## RPL28A Large ribosomal subunit protein eL28z in Arabidopsis thaliana

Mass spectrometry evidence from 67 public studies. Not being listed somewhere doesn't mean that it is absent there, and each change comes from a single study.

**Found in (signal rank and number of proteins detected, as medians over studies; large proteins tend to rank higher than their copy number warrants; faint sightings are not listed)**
mature pollen	#81 of 3700 (1 study)
embryo	#61 of 1900 (1 study)
cell suspension culture	#170 of 4800 (1 study)
leaf trichomes	#100 of 940 (1 study)
whole plant	#260 of 4600 (5 studies, 46 to 1100)
seed	#390 of 4600 (2 studies, 250 to 540)
dry seed	#330 of 2800 (1 study)
shoot	#440 of 4400 (5 studies, 200 to 3800)
leaf	#420 of 2700 (12 studies, middle half 230 to 630)
seedling	#550 of 3800 (19 studies, middle half 270 to 850)
cultured cells	#580 of 3500 (3 studies, 190 to 1500)
root	#780 of 5700 (6 studies, 230 to 3800)
rosette	#560 of 2500 (5 studies, 210 to 840)
seedling (Arabidopsis thaliana with Actinacidiphila bryophytorum)	#620 of 2400 (1 study)
seedling (Arabidopsis thaliana with Actinacidiphila cocklensis)	#700 of 2400 (1 study)

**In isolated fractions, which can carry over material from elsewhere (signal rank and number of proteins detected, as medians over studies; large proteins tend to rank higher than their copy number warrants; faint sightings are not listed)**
seed, monosomes	#62 of 6300 (1 study)
seed, polysomes	#160 of 5300 (1 study)
leaf, membranes	#130 of 2600 (1 study)
chloroplasts	#180 of 3700 (1 study)
root, plasma membrane	#500 of 4800 (1 study)
leaf, thylakoid membranes	#420 of 2000 (1 study)
cultured cells, clathrin-coated vesicles	#830 of 3400 (1 study)
shoot, thylakoids	#770 of 2600 (1 study)
cell suspension culture, soluble fraction	#1800 of 6000 (1 study)

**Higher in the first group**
top1top2 double knockout vs wild type Col-0 — endogenous peptides extracted from leaves of 6-week-old Arabidopsis thaliana plants — 2.9-fold (n=3)
26 h vs 6 h after imbibition — seeds of Arabidopsis thaliana Col-0 — 1.7-fold (n=3)
48 h phosphate resupply vs continued phosphate starvation — shoots of Arabidopsis thaliana seedlings — 3-fold (n=4)

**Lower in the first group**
hypk-3 mutant vs wild type — leaves of Arabidopsis thaliana plants — 1.5-fold (n=3)
Cvi-0 vs Col-0, imbibed seeds, polysomal fraction — seeds of Arabidopsis thaliana accession Cvi-0 vs seeds of Arabidopsis thaliana accession Col-0 — 3.4-fold (n=3)

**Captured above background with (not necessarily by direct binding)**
UV crosslinked vs non-crosslinked oligo(dT) capture — oligo(dT) RNA interactome capture pull-downs from leaves of mature Arabidopsis thaliana Col-0 plants — 4.1-fold (n=4)
ERC1-TurboID pull-down vs TurboID alone — streptavidin pull-downs of biotinylated proteins from Arabidopsis thaliana seedlings expressing TurboID — 2-fold (n=3)
RSB-TurboID pull-down vs YFP-TurboID control — streptavidin pull-downs from biotin-treated Arabidopsis thaliana seedlings expressing TurboID fusions — 2.2-fold (n=3)